Os07g0500300 – Chitinase III-like protein, Oryza sativa [Q69RN2]

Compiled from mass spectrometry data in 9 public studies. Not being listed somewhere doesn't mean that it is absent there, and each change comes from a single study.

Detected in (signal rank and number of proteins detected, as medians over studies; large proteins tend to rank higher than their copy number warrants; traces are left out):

  shoot	rank 22 of 4300 (1 study)
  shoot (Oryza sativa with Rhizoctonia solani)	rank 23 of 4300 (1 study)
  leaf (Oryza sativa with Schizotetranychus oryzae)	rank 39 of 510 (1 study)
  seedling	rank 250 of 4200 (1 study)
  leaf	rank 820 of 6200 (5 studies, 71 to 1900)
  cultured cells	rank 890 of 1900 (1 study)
  seed	rank 2100 of 6000 (1 study)

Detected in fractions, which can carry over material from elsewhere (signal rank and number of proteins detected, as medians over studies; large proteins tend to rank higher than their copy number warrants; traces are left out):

  shoot, extracellular vesicles	rank 14 of 3900 (1 study)
  shoot, extracellular vesicles (Oryza sativa with Rhizoctonia solani)	rank 22 of 3300 (1 study)
  leaf, plasma membrane	rank 38 of 2000 (1 study)
  etiolated seedling, plasma membrane	rank 380 of 1500 (1 study)

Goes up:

  Schizotetranychus oryzae infestation vs control — leaves of greenhouse-grown Oryza sativa cv. Nipponbare plants — 1.7-fold (n=3)

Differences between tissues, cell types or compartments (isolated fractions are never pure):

  seed vs leaf — Oryza sativa — 2.6-fold lower (n=3)